Saccharomyces cerevisiae Protein MNE1 (MNE1) [P24720]

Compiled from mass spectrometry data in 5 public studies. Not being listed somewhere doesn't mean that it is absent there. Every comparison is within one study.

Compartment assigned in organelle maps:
mitochondrion; yeast cells

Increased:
42 °C for 30 min vs 25 °C, Hsf1-depleted Msn2/4-deleted cells — Saccharomyces cerevisiae anchor-away strain cells — 4.7× (n=3)
oleate vs glucose as carbon source — whole cells of Saccharomyces cerevisiae strain BY4741 — 1.7× (n=4)

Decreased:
ubc4 deletion vs wild type — exponentially growing Saccharomyces cerevisiae W303 cells in YEPD medium at 25 °C — 1.4× (n=3)

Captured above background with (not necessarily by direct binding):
Phb2-FLAG pull-down vs untagged wild-type control, LDS elution — anti-FLAG pull-downs from lysed mitochondria of Saccharomyces cerevisiae — 2.7× (n=3)